acy3.2 (N-acyl-aromatic-L-amino acid amidohydrolase (carboxylate-forming) B) in Danio rerio [Q6DHQ3]

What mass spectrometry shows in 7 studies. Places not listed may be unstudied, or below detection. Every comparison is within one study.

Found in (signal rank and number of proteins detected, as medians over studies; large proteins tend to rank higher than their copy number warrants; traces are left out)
• endothelial cells — #490 of 2000 (1 study)
• liver — #830 of 5200 (1 study)
• retina — #570 of 1300 (1 study)
• sperm — #1600 of 4700 (1 study)
• larva — #2100 of 6000 (1 study)
• embryo — #2800 of 7700 (1 study)
• larval trunk — #2500 of 5700 (1 study)